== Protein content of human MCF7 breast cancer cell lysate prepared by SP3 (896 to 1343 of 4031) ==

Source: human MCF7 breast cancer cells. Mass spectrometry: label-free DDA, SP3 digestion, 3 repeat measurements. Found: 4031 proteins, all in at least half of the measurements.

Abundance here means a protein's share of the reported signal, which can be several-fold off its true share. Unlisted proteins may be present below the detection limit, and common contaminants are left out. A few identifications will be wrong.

rank	gene_name	description	share (%)
896	STUB1	E3 ubiquitin-protein ligase CHIP	0.018
897	STOML2	Stomatin-like protein 2, mitochondrial	0.018
898	BOLA2	BolA-like protein 2	0.018
899	TMX1	Thioredoxin-related transmembrane protein 1	0.018
900	GIPC1	PDZ domain-containing protein GIPC1	0.018
901	RAE1	mRNA export factor RAE1	0.018
902	MAPK3	Mitogen-activated protein kinase 3	0.018
903	NACA	Nascent polypeptide-associated complex subunit alpha	0.018
904	RALY	RNA-binding protein Raly	0.018
905	RALB	Ras-related protein Ral-B	0.018
906	PSMD14	26S proteasome non-ATPase regulatory subunit 14	0.018
907	PDS5B	Sister chromatid cohesion protein PDS5 homolog B	0.018
908	SMC4	Structural maintenance of chromosomes protein 4	0.018
909	SCFD1	Sec1 family domain-containing protein 1	0.018
910	NSDHL	Sterol-4-alpha-carboxylate 3-dehydrogenase, decarboxylating	0.018
911	HTATSF1	17S U2 SnRNP complex component HTATSF1	0.018
912	CSNK1A1	Casein kinase I isoform alpha	0.017
913	AKR1A1	Aldo-keto reductase family 1 member A1	0.017
914	ARF4	ADP-ribosylation factor 4	0.017
915	CKAP5	Cytoskeleton-associated protein 5	0.017
916	ACAD9	Complex I assembly factor ACAD9, mitochondrial	0.017
917	SLC25A13	Electrogenic aspartate/glutamate antiporter SLC25A13, mitochondrial	0.017
918	SNRPG/SNRPGP15	Small nuclear ribonucleoprotein G	0.017
919	CRABP1	Cellular retinoic acid-binding protein 1	0.017
920	SEC24C	Protein transport protein Sec24C	0.017
921	VBP1	Prefoldin subunit 3	0.017
922	FAU	Ubiquitin-like FUBI-ribosomal protein eS30 fusion protein	0.017
923	ITGB1	Integrin beta-1	0.017
924	GAPVD1	GTPase-activating protein and VPS9 domain-containing protein 1	0.017
925	SAFB	Scaffold attachment factor B1	0.017
926	DNAJA1	DnaJ homolog subfamily A member 1	0.017
927	LRPAP1	Alpha-2-macroglobulin receptor-associated protein	0.017
928	SARNP	SAP domain-containing ribonucleoprotein	0.017
929	DNAJB1	DnaJ homolog subfamily B member 1	0.017
930	PRPF4	U4/U6 small nuclear ribonucleoprotein Prp4	0.017
931	SNRPA	U1 small nuclear ribonucleoprotein A	0.017
932	SERPINB6	Serpin B6	0.017
933	IST1	IST1 homolog	0.017
934	GLB1	Beta-galactosidase	0.017
935	RBM25	RNA-binding protein 25	0.017
936	SNX1	Sorting nexin-1	0.017
937	B4DLN1	Mitochondrial dicarboxylate carrier	0.017
938	MAP2K2	Dual specificity mitogen-activated protein kinase kinase 2	0.017
939	COPG2	Coatomer subunit gamma-2	0.017
940	MTA2	Metastasis-associated protein MTA2	0.017
941	CYB5R3	NADH-cytochrome b5 reductase 3	0.017
942	MAPK1	Mitogen-activated protein kinase 1	0.016
943	NASP	Nuclear autoantigenic sperm protein	0.016
944	SRP9	Signal recognition particle 9 kDa protein	0.016
945	PHGDH	D-3-phosphoglycerate dehydrogenase	0.016
946	TMED2	Transmembrane emp24 domain-containing protein 2	0.016
947	EIF3D	Eukaryotic translation initiation factor 3 subunit D	0.016
948	ACO1	Cytoplasmic aconitate hydratase	0.016
949	TPD52	Tumor protein D52	0.016
950	FBL	rRNA 2'-O-methyltransferase fibrillarin	0.016
951	SART1	U4/U6.U5 tri-snRNP-associated protein 1	0.016
952	GNS	N-acetylglucosamine-6-sulfatase	0.016
953	HEXA	Beta-hexosaminidase subunit alpha	0.016
954	PSMD9	26S proteasome non-ATPase regulatory subunit 9	0.016
955	RPL31	Large ribosomal subunit protein eL31	0.016
956	ADI1	Acireductone dioxygenase	0.016
957	TIAL1	Nucleolysin TIAR	0.016
958	NOMO3/NOMO2	BOS complex subunit NOMO3	0.016
959	EPS15L1	Epidermal growth factor receptor substrate 15-like 1	0.016
960	ME1	NADP-dependent malic enzyme	0.016
961	H1-3	Histone H1.3	0.016
962	SEC23B	Protein transport protein Sec23B	0.016
963	CYRIB	CYFIP-related Rac1 interactor B	0.016
964	DYNC1I2	Cytoplasmic dynein 1 intermediate chain 2	0.016
965	AP3B1	AP-3 complex subunit beta-1	0.016
966	CDK2	Cyclin-dependent kinase 2	0.016
967	POLR2B	DNA-directed RNA polymerase II subunit RPB2	0.016
968	PPP1R12A	Protein phosphatase 1 regulatory subunit 12A	0.016
969	GRHPR	Glyoxylate reductase/hydroxypyruvate reductase	0.016
970	TXN	Thioredoxin	0.016
971	PAPSS1	Bifunctional 3'-phosphoadenosine 5'-phosphosulfate synthase 1	0.016
972	DBNL	Drebrin-like protein	0.016
973	SQOR	Sulfide:quinone oxidoreductase, mitochondrial	0.016
974	RAVER1	Ribonucleoprotein PTB-binding 1	0.016
975	SRP72	Signal recognition particle subunit SRP72	0.016
976	SMC2	Structural maintenance of chromosomes protein 2	0.016
977	DDT/DDTL	D-dopachrome decarboxylase	0.016
978	SURF4	Surfeit locus protein 4	0.016
979	CLINT1	Clathrin interactor 1	0.015
980	SNX5	Sorting nexin-5	0.015
981	LMAN1	Protein ERGIC-53	0.015
982	GTF3C1	General transcription factor 3C polypeptide 1	0.015
983	SUMO2	Small ubiquitin-related modifier 2	0.015
984	PHPT1	14 kDa phosphohistidine phosphatase	0.015
985	NUCKS1	Nuclear ubiquitous casein and cyclin-dependent kinase substrate 1	0.015
986	PABPN1	Polyadenylate-binding protein 2	0.015
987	SMARCA4	SWI/SNF-related matrix-associated actin-dependent regulator of chromatin subfamily A member 4	0.015
988	GNA13	Guanine nucleotide-binding protein subunit alpha-13	0.015
989	MSH2	DNA mismatch repair protein Msh2	0.015
990	PPP6R3	Serine/threonine-protein phosphatase 6 regulatory subunit 3	0.015
991	ASMTL	Probable bifunctional dTTP/UTP pyrophosphatase/methyltransferase protein	0.015
992	CMBL	Carboxymethylenebutenolidase homolog	0.015
993	FDXR	NADPH:adrenodoxin oxidoreductase, mitochondrial	0.015
994	CTSB	Cathepsin B	0.015
995	GFM1	Elongation factor G, mitochondrial	0.015
996	FLII	Protein flightless-1 homolog	0.015
997	MLEC	Malectin	0.015
998	SYNE2	Nesprin-2	0.015
999	CTNNB1	Catenin beta-1	0.015
1000	SF3A2	Splicing factor 3A subunit 2	0.015
1001	MGST1	Microsomal glutathione S-transferase 1	0.015
1002	MYBBP1A	Myb-binding protein 1A	0.015
1003	DCXR	L-xylulose reductase	0.015
1004	EIF5	Eukaryotic translation initiation factor 5	0.015
1005	VAT1	Synaptic vesicle membrane protein VAT-1 homolog	0.015
1006	VPS26A	Vacuolar protein sorting-associated protein 26A	0.015
1007	SEPHS1	Selenide, water dikinase 1	0.015
1008	RANGAP1	Ran GTPase-activating protein 1	0.015
1009	CPSF6	Cleavage and polyadenylation specificity factor subunit 6	0.015
1010	GFUS	GDP-L-fucose synthase	0.015
1011	CDC5L	Cell division cycle 5-like protein	0.015
1012	PFAS	Phosphoribosylformylglycinamidine synthase	0.015
1013	COPS6	COP9 signalosome complex subunit 6	0.015
1014	GNG5	Guanine nucleotide-binding protein G(I)/G(S)/G(O) subunit gamma-5	0.015
1015	SNRPB2	U2 small nuclear ribonucleoprotein B''	0.015
1016	CGN	Cingulin	0.015
1017	STT3B	Dolichyl-diphosphooligosaccharide--protein glycosyltransferase subunit STT3B	0.015
1018	PPP3CA	Protein phosphatase 3 catalytic subunit alpha	0.015
1019	NSFL1C	NSFL1 cofactor p47	0.015
1020	RPL29	Large ribosomal subunit protein eL29	0.014
1021	NAP1L4	Nucleosome assembly protein 1-like 4	0.014
1022	FAF2	FAS-associated factor 2	0.014
1023	U2SURP	U2 snRNP-associated SURP motif-containing protein	0.014
1024	VPS45	Vacuolar protein sorting-associated protein 45	0.014
1025	PLS1	Plastin-1	0.014
1026	ADNP	Activity-dependent neuroprotector homeobox protein	0.014
1027	DDB2	DNA damage-binding protein 2	0.014
1028	PABPC4	Polyadenylate-binding protein 4	0.014
1029	DDX19A	ATP-dependent RNA helicase DDX19A	0.014
1030	PFKM	ATP-dependent 6-phosphofructokinase, muscle type	0.014
1031	PDHB	Pyruvate dehydrogenase E1 component subunit beta, mitochondrial	0.014
1032	DYNC1LI2	Cytoplasmic dynein 1 light intermediate chain 2	0.014
1033	EIF2A	Eukaryotic translation initiation factor 2A	0.014
1034	VDAC3	Non-selective voltage-gated ion channel VDAC3	0.014
1035	PDCD6	Programmed cell death protein 6	0.014
1036	SLC1A5	Neutral amino acid transporter B(0)	0.014
1037	DNAAF5	Dynein axonemal assembly factor 5	0.014
1038	CDK11B/CDK11A	Cyclin-dependent kinase 11B	0.014
1039	COPS5	COP9 signalosome complex subunit 5	0.014
1040	PRKAR1A	cAMP-dependent protein kinase type I-alpha regulatory subunit	0.014
1041	EIF4E	Eukaryotic translation initiation factor 4E	0.014
1042	CDK1	Cyclin-dependent kinase 1	0.014
1043	SNU13	NHP2-like protein 1	0.014
1044	TST	Thiosulfate sulfurtransferase	0.014
1045	NUP155	Nuclear pore complex protein Nup155	0.014
1046	DYNC1LI1	Cytoplasmic dynein 1 light intermediate chain 1	0.014
1047	GPD1L	Glycerol-3-phosphate dehydrogenase 1-like protein	0.014
1048	ELAC2	Zinc phosphodiesterase ELAC protein 2	0.014
1049	STAU1	Double-stranded RNA-binding protein Staufen homolog 1	0.014
1050	CHD2	Chromodomain-helicase-DNA-binding protein 2	0.014
1051	GNPNAT1	Glucosamine 6-phosphate N-acetyltransferase	0.014
1052	MTDH	Protein LYRIC	0.014
1053	CCAR1	Cell division cycle and apoptosis regulator protein 1	0.014
1054	CAPNS1	Calpain small subunit 1	0.014
1055	FAM83H	Protein FAM83H	0.014
1056	GPS1	COP9 signalosome complex subunit 1	0.014
1057	EIF1	Eukaryotic translation initiation factor 1	0.014
1058	NPLOC4	Nuclear protein localization protein 4 homolog	0.014
1059	PMM2	Phosphomannomutase 2	0.014
1060	TUBA1C	Tubulin alpha-1C chain	0.014
1061	NUP93	Nuclear pore complex protein Nup93	0.014
1062	SNX6	Sorting nexin-6	0.014
1063	SMARCD2	SWI/SNF-related matrix-associated actin-dependent regulator of chromatin subfamily D member 2	0.014
1064	CUL3	Cullin-3	0.014
1065	TXNDC17	Thioredoxin domain-containing protein 17	0.014
1066	SEPTIN11	Septin-11	0.014
1067	TBRG4	FAST kinase domain-containing protein 4	0.014
1068	SEC23IP	SEC23-interacting protein	0.014
1069	PRKACA	cAMP-dependent protein kinase catalytic subunit alpha	0.014
1070	TTLL12	Tubulin--tyrosine ligase-like protein 12	0.014
1071	UBAP2L	Ubiquitin-associated protein 2-like	0.014
1072	SERPINB1	Leukocyte elastase inhibitor	0.014
1073	PRPF40A	Pre-mRNA-processing factor 40 homolog A	0.014
1074	PRKAR2A	cAMP-dependent protein kinase type II-alpha regulatory subunit	0.014
1075	TPM1	Tropomyosin alpha-1 chain	0.014
1076	RPS26/RPS26P11	Small ribosomal subunit protein eS26	0.014
1077	QPRT	Nicotinate-nucleotide pyrophosphorylase [carboxylating]	0.013
1078	TPBG	Trophoblast glycoprotein	0.013
1079	UFL1	E3 UFM1-protein ligase 1	0.013
1080	VPS4A	Vacuolar protein sorting-associated protein 4A	0.013
1081	OGA	Protein O-GlcNAcase	0.013
1082	EIF3H	Eukaryotic translation initiation factor 3 subunit H	0.013
1083	DNAJB11	DnaJ homolog subfamily B member 11	0.013
1084	TCERG1	Transcription elongation regulator 1	0.013
1085	USO1	General vesicular transport factor p115	0.013
1086	RO60	RNA-binding protein RO60	0.013
1087	RAD23B	UV excision repair protein RAD23 homolog B	0.013
1088	COPS2	COP9 signalosome complex subunit 2	0.013
1089	REEP5	Receptor expression-enhancing protein 5	0.013
1090	ARPC5	Actin-related protein 2/3 complex subunit 5	0.013
1091	BAX	Apoptosis regulator BAX	0.013
1092	GNB1	Guanine nucleotide-binding protein G(I)/G(S)/G(T) subunit beta-1	0.013
1093	SPCS2	Signal peptidase complex subunit 2	0.013
1094	ATP2B1	Plasma membrane calcium-transporting ATPase 1	0.013
1095	TM9SF2	Transmembrane 9 superfamily member 2	0.013
1096	OXSR1	Serine/threonine-protein kinase OSR1	0.013
1097	TFG	Protein TFG	0.013
1098	ELOC	Elongin-C	0.013
1099	GORASP2	Golgi reassembly-stacking protein 2	0.013
1100	OAT	Ornithine aminotransferase, mitochondrial	0.013
1101	RABGAP1	Rab GTPase-activating protein 1	0.013
1102	KPNA4	Importin subunit alpha-3	0.013
1103	USP9X	Ubiquitin carboxyl-terminal hydrolase 9X	0.013
1104	ZNF207	BUB3-interacting and GLEBS motif-containing protein ZNF207	0.013
1105	SPCS1	Signal peptidase complex subunit 1	0.013
1106	PTGR1	Prostaglandin reductase 1	0.013
1107	DHTKD1	2-oxoadipate dehydrogenase complex component E1	0.013
1108	UBE2K	Ubiquitin-conjugating enzyme E2 K	0.013
1109	CHMP4B	Charged multivesicular body protein 4b	0.013
1110	NRDC	Nardilysin	0.013
1111	MSI2	RNA-binding protein Musashi homolog 2	0.013
1112	RPRD1B	Regulation of nuclear pre-mRNA domain-containing protein 1B	0.013
1113	SIN3A	Paired amphipathic helix protein Sin3a	0.013
1114	STT3A	Dolichyl-diphosphooligosaccharide--protein glycosyltransferase subunit STT3A	0.013
1115	ACAA1	3-ketoacyl-CoA thiolase, peroxisomal	0.013
1116	ERLIN2	Erlin-2	0.013
1117	USP8	Ubiquitin carboxyl-terminal hydrolase 8	0.012
1118	COX7A2	Cytochrome c oxidase subunit 7A2, mitochondrial	0.012
1119	PITPNB	Phosphatidylinositol transfer protein beta isoform	0.012
1120	MTREX	Exosome RNA helicase MTR4	0.012
1121	TRIM16	Tripartite motif-containing protein 16	0.012
1122	IDI1	Isopentenyl-diphosphate Delta-isomerase 1	0.012
1123	UBE2Z	Ubiquitin-conjugating enzyme E2 Z	0.012
1124	TCEA1	Transcription elongation factor A protein 1	0.012
1125	CLIC4	Chloride intracellular channel protein 4	0.012
1126	HAT1	Histone acetyltransferase type B catalytic subunit	0.012
1127	DNAJC13	DnaJ homolog subfamily C member 13	0.012
1128	DNMT1	DNA (cytosine-5)-methyltransferase 1	0.012
1129	RAD50	DNA repair protein RAD50	0.012
1130	CUL2	Cullin-2	0.012
1131	TUBA1A/TUBA3D/TUBA3C	Tubulin alpha-1A chain	0.012
1132	HGS	Hepatocyte growth factor-regulated tyrosine kinase substrate	0.012
1133	COPS3	COP9 signalosome complex subunit 3	0.012
1134	NRBP1	Nuclear receptor-binding protein	0.012
1135	PSMD8	26S proteasome non-ATPase regulatory subunit 8	0.012
1136	SUPT6H	Transcription elongation factor SPT6	0.012
1137	ENO2	Gamma-enolase	0.012
1138	HEXB	Beta-hexosaminidase subunit beta	0.012
1139	MYO5C	Unconventional myosin-Vc	0.012
1140	MBOAT7	Membrane-bound acylglycerophosphatidylinositol O-acyltransferase MBOAT7	0.012
1141	VPS29	Vacuolar protein sorting-associated protein 29	0.012
1142	AP3D1	AP-3 complex subunit delta-1	0.012
1143	KPNA2	Importin subunit alpha-1	0.012
1144	CUL4B	Cullin-4B	0.012
1145	TJP1	Tight junction protein 1	0.012
1146	EIF3F	Eukaryotic translation initiation factor 3 subunit F	0.012
1147	MCCC1	Methylcrotonoyl-CoA carboxylase subunit alpha, mitochondrial	0.012
1148	RAB8A	Ras-related protein Rab-8A	0.012
1149	PMPCA	Mitochondrial-processing peptidase subunit alpha	0.012
1150	MSH6	DNA mismatch repair protein Msh6	0.012
1151	NAT10	RNA cytidine acetyltransferase	0.012
1152	EPS8L2	Epidermal growth factor receptor kinase substrate 8-like protein 2	0.012
1153	DNAJC9	DnaJ homolog subfamily C member 9	0.012
1154	NAXE	NAD(P)H-hydrate epimerase	0.012
1155	TBCB	Tubulin-folding cofactor B	0.012
1156	IVD	Isovaleryl-CoA dehydrogenase, mitochondrial	0.012
1157	PRPSAP2	Phosphoribosyl pyrophosphate synthase-associated protein 2	0.012
1158	DNPH1	5-hydroxymethyl-dUMP N-hydrolase	0.012
1159	CAT	Catalase	0.012
1160	MVP	Major vault protein	0.012
1161	SMU1	WD40 repeat-containing protein SMU1	0.012
1162	HMGCS1	Hydroxymethylglutaryl-CoA synthase, cytoplasmic	0.012
1163	NIT2	Omega-amidase NIT2	0.012
1164	PPP1CB	Serine/threonine-protein phosphatase PP1-beta catalytic subunit	0.012
1165	CORO1C	Coronin-1C	0.012
1166	PRPF31	U4/U6 small nuclear ribonucleoprotein Prp31	0.012
1167	MAVS	Mitochondrial antiviral-signaling protein	0.012
1168	SUCLG1	Succinate--CoA ligase [ADP/GDP-forming] subunit alpha, mitochondrial	0.012
1169	AIMP1	Aminoacyl tRNA synthase complex-interacting multifunctional protein 1	0.012
1170	PMPCB	Mitochondrial-processing peptidase subunit beta	0.012
1171	NLN	Neurolysin, mitochondrial	0.012
1172	CUL1	Cullin-1	0.012
1173	CHMP1A	Charged multivesicular body protein 1a	0.012
1174	PRKCD	Protein kinase C delta type	0.012
1175	RHOA	Transforming protein RhoA	0.012
1176	DHCR7	7-dehydrocholesterol reductase	0.012
1177	FKBP5	Peptidyl-prolyl cis-trans isomerase FKBP5	0.012
1178	PGP	Glycerol-3-phosphate phosphatase	0.012
1179	DPM1	Dolichol-phosphate mannosyltransferase subunit 1	0.012
1180	THEM6	Protein THEM6	0.012
1181	SSH3	Protein phosphatase Slingshot homolog 3	0.012
1182	EIF6	Eukaryotic translation initiation factor 6	0.012
1183	UBE4A	Ubiquitin conjugation factor E4 A	0.012
1184	CMPK1	UMP-CMP kinase	0.012
1185	PRDX4	Peroxiredoxin-4	0.012
1186	UQCRQ	Cytochrome b-c1 complex subunit 8	0.012
1187	NUDCD1	NudC domain-containing protein 1	0.012
1188	FAHD1	Oxaloacetate tautomerase FAHD1, mitochondrial	0.012
1189	SPTLC1	Serine palmitoyltransferase 1	0.011
1190	LPCAT1	Lysophosphatidylcholine acyltransferase 1	0.011
1191	PTGES2	Prostaglandin E synthase 2	0.011
1192	AK3	GTP:AMP phosphotransferase AK3, mitochondrial	0.011
1193	STXBP2	Syntaxin-binding protein 2	0.011
1194	BCAT2	Branched-chain-amino-acid aminotransferase, mitochondrial	0.011
1195	FIS1	Mitochondrial fission 1 protein	0.011
1196	PSIP1	PC4 and SFRS1-interacting protein	0.011
1197	SPTBN2	Spectrin beta chain, non-erythrocytic 2	0.011
1198	GOLGA2	Golgin subfamily A member 2	0.011
1199	SNRNP40	U5 small nuclear ribonucleoprotein 40 kDa protein	0.011
1200	SCYL1	N-terminal kinase-like protein	0.011
1201	RPA2	Replication protein A 32 kDa subunit	0.011
1202	S100A16	Protein S100-A16	0.011
1203	PDCD10	Programmed cell death protein 10	0.011
1204	ATXN2L	Ataxin-2-like protein	0.011
1205	ALDH3A2	Aldehyde dehydrogenase family 3 member A2	0.011
1206	PACSIN2	Protein kinase C and casein kinase substrate in neurons protein 2	0.011
1207	RRP12	RRP12-like protein	0.011
1208	PNN	Pinin	0.011
1209	PICALM	Phosphatidylinositol-binding clathrin assembly protein	0.011
1210	XPO5	Exportin-5	0.011
1211	TMEM109	Voltage-gated monoatomic cation channel TMEM109	0.011
1212	GTPBP4	GTP-binding protein 4	0.011
1213	SYTL2	Synaptotagmin-like protein 2	0.011
1214	SUCLA2	Succinate--CoA ligase [ADP-forming] subunit beta, mitochondrial	0.011
1215	NRCAM	Neuronal cell adhesion molecule	0.011
1216	BTF3	Transcription factor BTF3	0.011
1217	RPL36A	Large ribosomal subunit protein eL42	0.011
1218	BPNT1	3'(2'),5'-bisphosphate nucleotidase 1	0.011
1219	STXBP3	Syntaxin-binding protein 3	0.011
1220	DRG1	Developmentally-regulated GTP-binding protein 1	0.011
1221	SRSF10	Serine/arginine-rich splicing factor 10	0.011
1222	PSME3	Proteasome activator complex subunit 3	0.011
1223	CALU	Calumenin	0.011
1224	SEL1L	Protein sel-1 homolog 1	0.011
1225	DDX21	Nucleolar RNA helicase 2	0.011
1226	GMFB	Glia maturation factor beta	0.011
1227	AIMP2	Aminoacyl tRNA synthase complex-interacting multifunctional protein 2	0.011
1228	CTPS2	CTP synthase 2	0.011
1229	ARPC5L	Actin-related protein 2/3 complex subunit 5-like protein	0.011
1230	ZMPSTE24	CAAX prenyl protease 1 homolog	0.011
1231	SUPT5H	Transcription elongation factor SPT5	0.011
1232	PPP5C	Serine/threonine-protein phosphatase 5	0.011
1233	THUMPD1	THUMP domain-containing protein 1	0.011
1234	TMOD3	Tropomodulin-3	0.011
1235	NIF3L1	NIF3-like protein 1	0.011
1236	MAP2K1	Dual specificity mitogen-activated protein kinase kinase 1	0.011
1237	POLR2A	DNA-directed RNA polymerase II subunit RPB1	0.011
1238	FKBP2	Peptidyl-prolyl cis-trans isomerase FKBP2	0.011
1239	TFAM	Transcription factor A, mitochondrial	0.011
1240	LARP1	La-related protein 1	0.011
1241	TAF15	TATA-binding protein-associated factor 2N	0.011
1242	PDS5A	Sister chromatid cohesion protein PDS5 homolog A	0.011
1243	HM13	Signal peptide peptidase	0.011
1244	TM9SF1	Transmembrane 9 superfamily member 1	0.011
1245	PCYT1A	Choline-phosphate cytidylyltransferase A	0.011
1246	STAT3	Signal transducer and activator of transcription 3	0.011
1247	TXLNA	Alpha-taxilin	0.011
1248	PTBP3	Polypyrimidine tract-binding protein 3	0.011
1249	NUP205	Nuclear pore complex protein Nup205	0.011
1250	TM9SF3	Transmembrane 9 superfamily member 3	0.011
1251	DYNLL2	Dynein light chain 2, cytoplasmic	0.011
1252	NCAPD2	Condensin complex subunit 1	0.011
1253	PTPN11	Tyrosine-protein phosphatase non-receptor type 11	0.011
1254	TACSTD2	Tumor-associated calcium signal transducer 2	0.011
1255	USP15	Ubiquitin carboxyl-terminal hydrolase 15	0.011
1256	CELF1	CUGBP Elav-like family member 1	0.011
1257	SGPL1	Sphingosine-1-phosphate lyase 1	0.011
1258	DNAJA2	DnaJ homolog subfamily A member 2	0.011
1259	EIF3J	Eukaryotic translation initiation factor 3 subunit J	0.011
1260	AKT1	RAC-alpha serine/threonine-protein kinase	0.011
1261	AIP	AH receptor-interacting protein	0.011
1262	CHORDC1	Cysteine and histidine-rich domain-containing protein 1	0.011
1263	SBDS	Ribosome maturation protein SBDS	0.011
1264	GMPPB	Mannose-1-phosphate guanylyltransferase catalytic subunit beta	0.01
1265	PTRH2	Peptidyl-tRNA hydrolase 2, mitochondrial	0.01
1266	RNPS1	RNA-binding protein with serine-rich domain 1	0.01
1267	LRBA	Lipopolysaccharide-responsive and beige-like anchor protein	0.01
1268	ARL1	ADP-ribosylation factor-like protein 1	0.01
1269	VTA1	Vacuolar protein sorting-associated protein VTA1 homolog	0.01
1270	HDAC2	Histone deacetylase 2	0.01
1271	UQCR10	Cytochrome b-c1 complex subunit 9	0.01
1272	TACO1	Translational activator of cytochrome c oxidase 1	0.01
1273	SEC11A	Signal peptidase complex catalytic subunit SEC11A	0.01
1274	OGT	UDP-N-acetylglucosamine--peptide N-acetylglucosaminyltransferase 110 kDa subunit	0.01
1275	AKR1C3	Aldo-keto reductase family 1 member C3	0.01
1276	PRKCI	Protein kinase C iota type	0.01
1277	GRPEL1	GrpE protein homolog 1, mitochondrial	0.01
1278	SNX27	Sorting nexin-27	0.01
1279	GOLGA3	Golgin subfamily A member 3	0.01
1280	TXNL1	Thioredoxin-like protein 1	0.01
1281	SNX3	Sorting nexin-3	0.01
1282	STAG2	Cohesin subunit SA-2	0.01
1283	ARHGEF16	Rho guanine nucleotide exchange factor 16	0.01
1284	ANK3	Ankyrin-3	0.01
1285	MGMT	Methylated-DNA--protein-cysteine methyltransferase	0.01
1286	ALDH5A1	Succinate-semialdehyde dehydrogenase, mitochondrial	0.01
1287	GTF3C5	General transcription factor 3C polypeptide 5	0.01
1288	MMUT	Methylmalonyl-CoA mutase, mitochondrial	0.01
1289	NOP58	Nucleolar protein 58	0.01
1290	MVD	Diphosphomevalonate decarboxylase	0.01
1291	CBX1	Chromobox protein homolog 1	0.01
1292	PYM1	Partner of Y14 and mago	0.01
1293	CTBP1	C-terminal-binding protein 1	0.01
1294	FANCI	Fanconi anemia group I protein	0.0099
1295	RAB21	Ras-related protein Rab-21	0.0099
1296	NUDT5	ADP-sugar pyrophosphatase	0.0099
1297	CYB5R1	NADH-cytochrome b5 reductase 1	0.0099
1298	CETN2	Centrin-2	0.0099
1299	STK24	Serine/threonine-protein kinase 24	0.0099
1300	CHCHD3	MICOS complex subunit MIC19	0.0099
1301	PDCD5	Programmed cell death protein 5	0.0099
1302	USP10	Ubiquitin carboxyl-terminal hydrolase 10	0.0099
1303	SPAG9	C-Jun-amino-terminal kinase-interacting protein 4	0.0099
1304	ELOB	Elongin-B	0.0099
1305	EIF3G	Eukaryotic translation initiation factor 3 subunit G	0.0098
1306	SKIC8	Superkiller complex protein 8	0.0098
1307	DDX27	Probable ATP-dependent RNA helicase DDX27	0.0098
1308	NUP214	Nuclear pore complex protein Nup214	0.0098
1309	IDH3B	Isocitrate dehydrogenase [NAD] subunit beta, mitochondrial	0.0098
1310	TCOF1	Treacle protein	0.0098
1311	ATAD3A	ATPase family AAA domain-containing protein 3A	0.0097
1312	TMSB4X	Thymosin beta-4	0.0097
1313	CUX1	Homeobox protein cut-like 1	0.0097
1314	ALDH16A1	Aldehyde dehydrogenase family 16 member A1	0.0096
1315	MOV10	Helicase MOV-10	0.0096
1316	TUBB6	Tubulin beta-6 chain	0.0096
1317	STRBP	Spermatid perinuclear RNA-binding protein	0.0096
1318	RAP2C	Ras-related protein Rap-2c	0.0096
1319	RPS6KA3	Ribosomal protein S6 kinase alpha-3	0.0096
1320	GBE1	1,4-alpha-glucan-branching enzyme	0.0096
1321	LAMP1	Lysosome-associated membrane glycoprotein 1	0.0096
1322	GET4	Golgi to ER traffic protein 4 homolog	0.0096
1323	BCAM	Basal cell adhesion molecule	0.0096
1324	SFXN2	Sideroflexin-2	0.0096
1325	LETM1	Mitochondrial proton/calcium exchanger protein	0.0096
1326	ASL	Argininosuccinate lyase	0.0096
1327	CKMT1A	Creatine kinase U-type, mitochondrial	0.0095
1328	GNAI3	Guanine nucleotide-binding protein G(i) subunit alpha-3	0.0095
1329	F11R	Junctional adhesion molecule A	0.0095
1330	TM9SF4	Transmembrane 9 superfamily member 4	0.0095
1331	PIP4K2C	Phosphatidylinositol 5-phosphate 4-kinase type-2 gamma	0.0094
1332	CISD2	CDGSH iron-sulfur domain-containing protein 2	0.0094
1333	GGH	Gamma-glutamyl hydrolase	0.0094
1334	EML4	Echinoderm microtubule-associated protein-like 4	0.0094
1335	NHLRC2	NHL repeat-containing protein 2	0.0094
1336	AP1S1	AP-1 complex subunit sigma-1A	0.0093
1337	THOC2	THO complex subunit 2	0.0093
1338	PARD6B	Partitioning defective 6 homolog beta	0.0093
1339	LUC7L3	Luc7-like protein 3	0.0093
1340	UBE2O	(E3-independent) E2 ubiquitin-conjugating enzyme	0.0093
1341	CARM1	Histone-arginine methyltransferase CARM1	0.0093
1342	NDUFA8	NADH dehydrogenase [ubiquinone] 1 alpha subcomplex subunit 8	0.0093
1343	FUT8	Alpha-(1,6)-fucosyltransferase	0.0093